== Homo sapiens BSND (Barttin) [Q8WZ55] ==

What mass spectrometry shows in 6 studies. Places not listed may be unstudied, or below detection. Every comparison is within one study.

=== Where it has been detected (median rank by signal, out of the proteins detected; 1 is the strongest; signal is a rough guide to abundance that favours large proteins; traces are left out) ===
kidney; #1300 of 4800 (2 studies, 900 to 1700)
kidney tubules; #2000 of 5000 (1 study)
kidney cortex; #2600 of 4600 (2 studies, 1700 to 3500)
kidney tubulointerstitium; #3200 of 6800 (1 study)